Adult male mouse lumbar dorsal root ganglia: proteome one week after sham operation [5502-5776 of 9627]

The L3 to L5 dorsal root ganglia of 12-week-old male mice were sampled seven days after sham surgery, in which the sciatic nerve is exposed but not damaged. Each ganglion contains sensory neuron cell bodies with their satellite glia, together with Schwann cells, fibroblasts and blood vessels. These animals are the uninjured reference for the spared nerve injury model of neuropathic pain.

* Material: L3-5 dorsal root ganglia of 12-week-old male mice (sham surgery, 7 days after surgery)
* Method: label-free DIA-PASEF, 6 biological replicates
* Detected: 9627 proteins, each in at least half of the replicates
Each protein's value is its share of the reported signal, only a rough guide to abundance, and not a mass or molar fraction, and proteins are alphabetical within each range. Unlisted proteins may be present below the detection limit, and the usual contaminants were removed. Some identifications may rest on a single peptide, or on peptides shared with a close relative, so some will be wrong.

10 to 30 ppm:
Gene	Protein name
Abcb10	ATP-binding cassette sub-family B member 10, mitochondrial
Ache	Acetylcholinesterase
Acot6	Acyl-coenzyme A thioesterase 6
Adal	
Adipoq	Adiponectin
Akt2	RAC-beta serine/threonine-protein kinase
Aldh16a1	Aldehyde dehydrogenase family 16 member A1
Aldh1a7	Aldehyde dehydrogenase, cytosolic 1
Amy1/Amy2a5	Alpha-amylase 1
Ankib1	Ankyrin repeat and IBR domain-containing protein 1
Ankle2	Ankyrin repeat and LEM domain-containing protein 2
Ankrd44	Serine/threonine-protein phosphatase 6 regulatory ankyrin repeat subunit B
Ankrd49	Ankyrin repeat domain-containing protein 49
Antkmt	Adenine nucleotide translocase lysine N-methyltransferase
Ap5b1	AP-5 complex subunit beta-1
Apbb1	Amyloid beta precursor protein binding family B member 1
Arhgap5	Rho GTPase-activating protein 5
Armt1	Damage-control phosphatase ARMT1
Asap2	Arf-GAP with SH3 domain, ANK repeat and PH domain-containing protein 2
Ash2l	Set1/Ash2 histone methyltransferase complex subunit ASH2
Atp8b2	Phospholipid-transporting ATPase ID
Axl	Tyrosine-protein kinase receptor UFO
Bcl7a/Bcl7b/Bcl7c	B-cell CLL/lymphoma 7 protein family member A
Bloc1s2	Biogenesis of lysosome-related organelles complex 1 subunit 2
Bltp2	Bridge-like lipid transfer protein family member 2
Bod1l	Biorientation of chromosomes in cell division protein 1-like 1
C2cd5	C2 domain-containing protein 5
Cant1	Soluble calcium-activated nucleotidase 1
Casp1	Caspase-1
Casp8	Caspase-8
Casp9	Caspase-9
Ccdc134	Coiled-coil domain-containing protein 134
Cd99l2	CD99 antigen-like protein 2
Cdk11b	Cyclin-dependent kinase 11B
Ceacam1	Cell adhesion molecule CEACAM1
Chadl	Chondroadherin-like protein
Chrnb2	Neuronal acetylcholine receptor subunit beta-2
Chsy1	Chondroitin sulfate synthase 1
Clcn3	H(+)/Cl(-) exchange transporter 3
Clec3b	Tetranectin
Cnnm4	Metal transporter CNNM4
Cnot10	CCR4-NOT transcription complex subunit 10
Col16a1	Collagen alpha-1(XVI) chain
Commd10	COMM domain-containing protein 10
Commd4	COMM domain-containing protein 4
Cpeb4	Cytoplasmic polyadenylation element-binding protein 4
Ctdsp1	Carboxy-terminal domain RNA polymerase II polypeptide A small phosphatase 1
Ctsf	Cathepsin F
Cyp2d26	Cytochrome P450 2D26
Cyp2j5/Cyp2j6	Cytochrome P450 2J5
Cyth3	Cytohesin-3
Dap	Death-associated protein 1
Dapk3	Death-associated protein kinase 3
Ddhd2	Triacylglycerol hydrolase DDHD2
Ddx20	Probable ATP-dependent RNA helicase DDX20
Def6	Differentially expressed in FDCP 6
Dgat1	Diacylglycerol O-acyltransferase 1
Dhrs13	Dehydrogenase/reductase SDR family member 13
Dis3	Exosome complex exonuclease RRP44
Dnajc24	DnaJ homolog subfamily C member 24
Dnmt1	DNA (cytosine-5)-methyltransferase 1
Dtd2	D-aminoacyl-tRNA deacylase 2
Dtx3	Probable E3 ubiquitin-protein ligase DTX3
Dusp26	Dual specificity protein phosphatase 26
Dync2h1	Cytoplasmic dynein 2 heavy chain 1
Edc3	Enhancer of mRNA-decapping protein 3
Eeig1	Early estrogen-induced gene 1 protein
Ei24	Etoposide-induced protein 2.4
Eif2s3y	Eukaryotic translation initiation factor 2 subunit 3, Y-linked
Eml3	Echinoderm microtubule-associated protein-like 3
Enox1/Enox2	Ecto-NOX disulfide-thiol exchanger 1
Epb41l5	Band 4.1-like protein 5
Epn3	Epsin-3
Erbin	Erbin
Ero1b	ERO1-like protein beta
Evi5	Ecotropic viral integration site 5 protein
Exosc10	Exosome complex component 10
Fadd	FAS-associated death domain protein
Fbp2	Fructose-1,6-bisphosphatase isozyme 2
Fbxl2	F-box/LRR-repeat protein 2
Fkbp7	Peptidyl-prolyl cis-trans isomerase FKBP7
Fndc3b	Fibronectin type III domain-containing protein 3B
Garnl3	GTPase-activating Rap/Ran-GAP domain-like protein 3
Gbp5	Guanylate-binding protein 5
Gdpgp1	GDP-D-glucose phosphorylase 1
Gfod1	Glucose-fructose oxidoreductase domain-containing protein 1
Gfra3	GDNF family receptor alpha-3
Ggcx	Vitamin K-dependent gamma-carboxylase
Gkap1	G kinase-anchoring protein 1
Golph3l	Golgi phosphoprotein 3-like
Gria4	Glutamate receptor 4
Gtf2a2	Transcription initiation factor IIA subunit 2
Gtf2b	Transcription initiation factor IIB
Hddc2	5'-deoxynucleotidase HDDC2
Hspb6	Heat shock protein beta-6
Ier3ip1	Immediate early response 3-interacting protein 1
Ifi35	Interferon-induced 35 kDa protein homolog
Inpp5e	Phosphatidylinositol polyphosphate 5-phosphatase type IV
Insc	Protein inscuteable homolog
IntS13	Integrator complex subunit 13
Itgb5	Integrin beta-5
Jam2	Junctional adhesion molecule B
Jmy	Junction-mediating and -regulatory protein
Josd2	Josephin-2
Kalrn/Trio	Kalirin
Kdelr1/Kdelr2	ER lumen protein-retaining receptor 1
Keap1	Kelch-like ECH-associated protein 1
Klhl13/Klhl9	Kelch-like protein 13
Klhl7	Kelch-like protein 7
Lancl3	LanC-like protein 3
Leprot	Leptin receptor gene-related protein
Leprotl1	Leptin receptor overlapping transcript-like 1
Lipe	Hormone-sensitive lipase
Lmbrd2	G-protein coupled receptor-associated protein LMBRD2
Lpgat1	Acyl-CoA:lysophosphatidylglycerol acyltransferase 1
Lrba	Lipopolysaccharide-responsive and beige-like anchor protein
Lrrfip1	Leucine-rich repeat flightless-interacting protein 1
Lyar	Cell growth-regulating nucleolar protein
Lztr1	Leucine-zipper-like transcriptional regulator 1
Mbd3	Methyl-CpG-binding domain protein 3
Mcf2l	Guanine nucleotide exchange factor DBS
Mdm1	Nuclear protein MDM1
Mgp	Matrix Gla protein
Mid2	Probable E3 ubiquitin-protein ligase MID2
Mief1	Mitochondrial dynamics protein MID51
Mlycd	Malonyl-CoA decarboxylase, mitochondrial
Mmrn2	Multimerin-2
Mpped1/Mpped2	Metallophosphoesterase domain-containing protein 1
Mrpl20	Large ribosomal subunit protein bL20m
Mrpl3	Large ribosomal subunit protein uL3m
Mrpl32	Large ribosomal subunit protein bL32m
Mrps18b	Small ribosomal subunit protein mS40
Mrps24	Small ribosomal subunit protein uS3m
Mthfd2	Bifunctional methylenetetrahydrofolate dehydrogenase/cyclohydrolase, mitochondrial
Mtus1	Microtubule-associated tumor suppressor 1 homolog
Mustn1	Musculoskeletal embryonic nuclear protein 1
Mybpc2	Myosin-binding protein C, fast-type
Myh7	Myosin-7
Myh8	Myosin-8
Mylk2	Myosin light chain kinase 2, skeletal/cardiac muscle
Myo10	Unconventional myosin-X
Myorg	Myogenesis-regulating glycosidase
Mypn/Palld	Myopalladin
Naa38	N-alpha-acetyltransferase 38, NatC auxiliary subunit
Nabp2	SOSS complex subunit B1
Ncbp3	Nuclear cap-binding protein subunit 3
Ncoa2	Nuclear receptor coactivator 2
Nelfa	Negative elongation factor A
Nemp1	Nuclear envelope integral membrane protein 1
Nfix	Nuclear factor 1 X-type
Nfkb2	Nuclear factor NF-kappa-B p100 subunit
Nhlrc3	NHL repeat-containing protein 3
Nop2	28S rRNA (cytosine-C(5))-methyltransferase
Nr2c2	Nuclear receptor subfamily 2 group C member 2
Nrp2	Neuropilin-2
Nsd3	Histone-lysine N-methyltransferase NSD3
Nsg1	Neuronal vesicle trafficking-associated protein 1
Nt5m	5'(3')-deoxyribonucleotidase, mitochondrial
Nudt10/Nudt11	Diphosphoinositol polyphosphate phosphohydrolase 3-alpha
Oasl1	2'-5'-oligoadenylate synthase-like protein 1
Olfm1	Noelin
Pak4	Serine/threonine-protein kinase PAK 4
Parp12	Protein mono-ADP-ribosyltransferase PARP12
Parp9	Protein mono-ADP-ribosyltransferase PARP9
Pcid2	PCI domain-containing protein 2
Pcmtd1	Protein-L-isoaspartate O-methyltransferase domain-containing protein 1
Pdgfrb	Platelet-derived growth factor receptor beta
Pdlim7	PDZ and LIM domain protein 7
Pdpn	Podoplanin
Pecam1	Platelet endothelial cell adhesion molecule
PEDS1	
Pex11g	Peroxisomal membrane protein 11C
Pi4kb	Phosphatidylinositol 4-kinase beta
Pih1d1	PIH1 domain-containing protein 1
Pikfyve	1-phosphatidylinositol 3-phosphate 5-kinase
Pja2	E3 ubiquitin-protein ligase Praja-2
Plcl1	Inactive phospholipase C-like protein 1
Pld1	Phospholipase D1
Plekha2	Pleckstrin homology domain-containing family A member 2
Plekhg5	Pleckstrin homology domain-containing family G member 5
Plxna2	Plexin-A2
Plxnb3	Plexin-B3
Pomt2	Protein O-mannosyl-transferase 2
Ppp1r13b	Apoptosis-stimulating of p53 protein 1
Ppp2r5a	Serine/threonine-protein phosphatase 2A 56 kDa regulatory subunit alpha isoform
Proc	Vitamin K-dependent protein C
Psd3	PH and SEC7 domain-containing protein 3
Ptpn9	Tyrosine-protein phosphatase non-receptor type 9
Qrsl1	Glutamyl-tRNA(Gln) amidotransferase subunit A, mitochondrial
Rassf10	Ras association domain-containing protein 10
Rbm12b1/Rbm12b2	RNA-binding protein 12B-A
Rbm4/Rbm4b	RNA-binding protein 4
Rbms2	RNA-binding motif, single-stranded-interacting protein 2
Rell1	RELT-like protein 1
Renbp	N-acylglucosamine 2-epimerase
Retreg1	Reticulophagy regulator 1
Rfc1	Replication factor C subunit 1
Rgs7bp	Regulator of G-protein signaling 7-binding protein
Rictor	Rapamycin-insensitive companion of mTOR
Rims3	Regulating synaptic membrane exocytosis protein 3
Rnf7	RING-box protein 2
Rprd1a	Regulation of nuclear pre-mRNA domain-containing protein 1A
Rrp1	Ribosomal RNA processing protein 1 homolog A
Rrp12	RRP12-like protein
Rtf1	RNA polymerase-associated protein RTF1 homolog
Sag	S-arrestin
Samd4b	Protein Smaug homolog 2
Scai	Protein SCAI
Scara3	Scavenger receptor class A member 3
Scn1b	Sodium channel regulatory subunit beta-1
Selenos	Selenoprotein S
Serpina3m	Serine protease inhibitor A3M
Setdb1	Histone-lysine N-methyltransferase SETDB1
Sgip1	SH3-containing GRB2-like protein 3-interacting protein 1
Sh2b1	SH2B adapter protein 1
Siae	Sialate O-acetylesterase
Sin3a	Paired amphipathic helix protein Sin3a
Slc27a3	Long-chain fatty acid transport protein 3
Slc2a6	Solute carrier family 2, facilitated glucose transporter member 6
Slc30a1	Proton-coupled zinc antiporter SLC30A1
Slc30a7	Zinc transporter 7
Smarcal1	SWI/SNF-related matrix-associated actin-dependent regulator of chromatin subfamily A-like protein 1
Smndc1	Survival of motor neuron-related-splicing factor 30
Spire1	Protein spire homolog 1
Srek1	Splicing regulatory glutamine/lysine-rich protein 1
Stat5b	Signal transducer and activator of transcription 5B
Sting1	Stimulator of interferon genes protein
Stk19	
Stk26	Serine/threonine-protein kinase 26
Stn1	CST complex subunit STN1
Strip1	Striatin-interacting protein 1
Sumf1	Formylglycine-generating enzyme
Surf6	Surfeit locus protein 6
Sv2b	Synaptic vesicle glycoprotein 2B
Taok2	Serine/threonine-protein kinase TAO2
Tapbpl	Tapasin-related protein
Tbc1d24	TBC1 domain family member 24
Tbc1d4	TBC1 domain family member 4
Tgtp1/Tgtp2	T-cell-specific guanine nucleotide triphosphate-binding protein 1
Thsd7a	Thrombospondin type-1 domain-containing protein 7A
Thtpa	Thiamine-triphosphatase
Timm17b	Mitochondrial import inner membrane translocase subunit Tim17-B
Timp3	Metalloproteinase inhibitor 3
Tk2	Thymidine kinase 2, mitochondrial
Tmem100	Transmembrane protein 100
Tmem123	Porimin
Tmem143	Transmembrane protein 143
Tmem223	Transmembrane protein 223
Tmem233	Transmembrane protein 233
Tmtc4	Protein O-mannosyl-transferase TMTC4
Tox/Tox4	Thymocyte selection-associated high mobility group box protein TOX
Tpgs1	Tubulin polyglutamylase complex subunit 1
Tppp	Tubulin polymerization-promoting protein
Trmt1	tRNA (guanine(26)-N(2))-dimethyltransferase
Trmt1l	tRNA (guanine(27)-N(2))-dimethyltransferase
Tsc1	Hamartin
Tsr1	Pre-rRNA-processing protein TSR1 homolog
Ttc27	Tetratricopeptide repeat protein 27
Txnrd3	Thioredoxin reductase 3
Ube2q1	Ubiquitin-conjugating enzyme E2 Q1
Ube3b	Ubiquitin-protein ligase E3B
Ugcg	Ceramide glucosyltransferase
Unc93b1	Protein unc-93 homolog B1
Utp6	U3 small nucleolar RNA-associated protein 6 homolog
Vps72	Vacuolar protein sorting-associated protein 72 homolog
Wdr45	WD repeat domain phosphoinositide-interacting protein 4
Xpo4	Exportin-4
Yipf5	Protein YIPF5
Yipf6	Protein YIPF6
Zbtb20	Zinc finger and BTB domain-containing protein 20
Zc3h18	Zinc finger CCCH domain-containing protein 18
Zc3h4	Zinc finger CCCH domain-containing protein 4
Zdhhc13	Palmitoyltransferase ZDHHC13
Zdhhc21	Palmitoyltransferase ZDHHC21
Zfyve19	Abscission/NoCut checkpoint regulator